Putative chitobiase (BT_4295) in Bacteroides thetaiotaomicron

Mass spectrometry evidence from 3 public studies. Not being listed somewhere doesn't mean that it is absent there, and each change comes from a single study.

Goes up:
* egg-white protein vs glucose as sole carbon source, in Bacteroides thetaiotaomicron VPI-5482 cultures in minimal medium: quantified only in Egg white (n=3)
* mucin vs glucose as sole carbon source, in Bacteroides thetaiotaomicron VPI-5482 cultures in minimal medium: quantified only in Mucin (n=3)
* egg-white protein vs yeast protein as sole carbon source, in Bacteroides thetaiotaomicron VPI-5482 cultures in minimal medium: 4.9x (n=4)
* BT1221 (G6PDH) deletion vs wild type, in whole cells of Bacteroides thetaiotaomicron VPI-5482: 11x (n=6)
* rokA (glucokinase) deletion vs wild type, in whole cells of Bacteroides thetaiotaomicron VPI-5482: 260x (n=5)
* rokA deletion in ppGpp0 background vs ppGpp0 alone, in whole cells of Bacteroides thetaiotaomicron VPI-5482: 280x (n=6)

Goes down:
* glucose-6-phosphate dehydrogenase (BT1221) deletion vs wild type, in outer membrane vesicles from cultures of Bacteroides thetaiotaomicron VPI-5482: 55x (n=5)